# Xenopus tropicalis LOC108648789 (Prostasin)

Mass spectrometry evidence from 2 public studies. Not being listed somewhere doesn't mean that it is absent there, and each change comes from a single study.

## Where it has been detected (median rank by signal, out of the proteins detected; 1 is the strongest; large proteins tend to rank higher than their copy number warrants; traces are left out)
* toe tip with claw  no. 230 of 2100 (1 study)
* back skin  no. 600 of 2100 (1 study)
* toe tip  no. 690 of 2300 (1 study)

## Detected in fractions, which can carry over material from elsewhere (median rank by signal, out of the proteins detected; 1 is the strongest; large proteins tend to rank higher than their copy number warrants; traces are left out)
* skin, stratum corneum  no. 190 of 1200 (1 study)

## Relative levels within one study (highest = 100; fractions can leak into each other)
* toe tip with claw 100, back skin 23, toe tip 19

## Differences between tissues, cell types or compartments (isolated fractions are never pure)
* clawed inner toe tips vs back skin — Xenopus tropicalis — 4.2x higher (n=3)